Title: Rattus norvegicus Cyp2d26 (Cytochrome P450 2D26)

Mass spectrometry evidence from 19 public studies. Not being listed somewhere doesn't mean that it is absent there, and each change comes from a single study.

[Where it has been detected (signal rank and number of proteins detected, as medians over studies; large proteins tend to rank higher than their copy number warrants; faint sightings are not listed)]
• liver | rank 130 of 3000 (14 studies, middle half 87 to 240)
• primary hepatocytes | rank 150 of 2200 (1 study)
• kidney | rank 1600 of 6200 (4 studies, 980 to 2600)
• glomerulus | rank 2200 of 6200 (1 study)
• kidney tubules | rank 2300 of 5900 (1 study)

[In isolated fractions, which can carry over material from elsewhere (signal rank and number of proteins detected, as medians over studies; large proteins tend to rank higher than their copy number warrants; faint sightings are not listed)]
• liver, microsomes | rank 62 of 5400 (1 study)

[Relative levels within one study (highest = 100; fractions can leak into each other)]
• liver 100, kidney 5, skeletal muscle 1
• kidney 100, lung 27

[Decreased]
• ZSF1 obese HFpEF vs WKY control — liver of rats — 1.5× (n=5)

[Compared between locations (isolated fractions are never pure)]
• brain vs liver — Rattus norvegicus — quantified only in liver (n=3)
• kidney vs lung — Rattus norvegicus — 13× higher (n=8, technical repeats)
• kidney vs liver — Rattus norvegicus — 13× lower (n=3)
• lung vs kidney — Rattus norvegicus — 3.8× lower (n=4)
• testis vs liver, both fresh frozen — Rattus norvegicus — quantified only in liver frozen (n=4)
• testis vs kidney — Rattus norvegicus — quantified only in kidney (n=4)
• testis vs liver — Rattus norvegicus — quantified only in liver (n=3)